# Caffeoylquinic acid

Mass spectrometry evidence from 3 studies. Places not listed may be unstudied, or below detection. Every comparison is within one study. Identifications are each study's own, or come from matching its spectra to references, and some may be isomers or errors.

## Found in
- plant tissue (Astragalus membranaceus)	1 study
- plant tissue (Broussonetia papyrifera)	1 study
- plant tissue (Calystegia hederacea)	1 study
- plant tissue (Camellia sinensis)	1 study
- multiple tissues (Canna indica)	1 study
- plant tissue (Clematis chinensis)	1 study
- plant tissue (Coptis chinensis)	1 study
- mixed tissues (Crataegus pinnatifida)	1 study
- plant tissue (Forsythia viridissima)	1 study
- plant tissue (Hypericum longistylum)	1 study
- plant tissue (Ilex latifolia)	1 study
- plant tissue (Illicium henryi)	1 study
- plant tissue (Kadsura longipedunculata)	1 study
- plant tissue (Laurus nobilis)	1 study
- plant tissue (Nerium oleander)	1 study
- leaf (Nicotiana benthamiana)	1 study
- several tissues (Nyssa sinensis)	1 study
- mixed tissues (Oryza sativa)	1 study
- several tissues (Osmanthus fragrans)	1 study
- plant tissue (Phyllostachys edulis)	1 study
- plant extract (Piper nigrum)	1 study
- plant tissue (Quercus aliena)	1 study
- plant tissue (Rostellularia procumbens)	1 study
- plant tissue (Schisandra chinensis)	1 study
- plant tissue (Stachyurus yunnanensis)	1 study
- plant tissue (Stemona japonica)	1 study
- plant tissue (Tamarindus indica)	1 study
- mixed tissues (Toxicodendron succedaneum)	1 study
- plant tissue (Vernicia fordii)	1 study
- several tissues (Zea mays)	1 study